Cd177 – CD177 molecule, Rattus norvegicus

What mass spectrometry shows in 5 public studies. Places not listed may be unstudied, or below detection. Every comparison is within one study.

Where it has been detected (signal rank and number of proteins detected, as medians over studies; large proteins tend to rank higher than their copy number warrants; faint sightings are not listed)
blood	rank 500 of 1400 (1 study)
spinal cord	rank 4600 of 7100 (1 study)

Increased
colonic epithelial cells isolated from male Wistar Munich rats | bile acid diet (1% w/w, 10 days) vs control diet | 1.4x (n=5)
lung tissue of rats | 3 h after oleic acid vs before treatment | 6.3x (n=3)
lung tissue of rats | 6 h after oleic acid vs before treatment | 6.5x (n=3)
lung tissue of rats | 24 h after oleic acid vs before treatment | 2x (n=3)

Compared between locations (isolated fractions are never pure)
femoral bone tissue of rats | defect callus with scaffold vs contralateral bone, non-diabetic rats, 21 days | 2.2x lower (n=4)
femoral bone tissue of rats | defect callus with scaffold vs contralateral bone, diabetic rats, 21 days | 3x lower (n=4)